XP_020954782.1, pyruvate kinase PKM isoform X7, Sus scrofa

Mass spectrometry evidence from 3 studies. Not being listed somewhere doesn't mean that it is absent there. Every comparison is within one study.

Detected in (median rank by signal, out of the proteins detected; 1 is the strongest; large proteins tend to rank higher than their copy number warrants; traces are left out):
triceps brachii muscle; no. 10 of 950 (1 study)
biceps femoris muscle; no. 12 of 910 (1 study)
skeletal muscle (thigh); no. 17 of 1700 (1 study)
skeletal muscle (upper arm); no. 17 of 1600 (1 study)
skeletal muscle; no. 18 of 1800 (2 studies, 14 to 23)
heart; no. 30 of 1300 (2 studies, 23 to 37)
muscle satellite cells; no. 650 of 2700 (1 study)

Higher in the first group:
differentiated vs proliferating, DMD [satellite cells isolated from skeletal muscle of 3-day-old pigs and expanded in culture]: 1.5-fold (n=4)

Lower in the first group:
DMD exon 52 deletion vs wild type, younger than 1 week [skeletal muscle of domestic pigs]: 2.6-fold (n=4)
DMD exon 52 deletion vs wild type, 4 months old [skeletal muscle of domestic pigs]: 1.8-fold (n=4)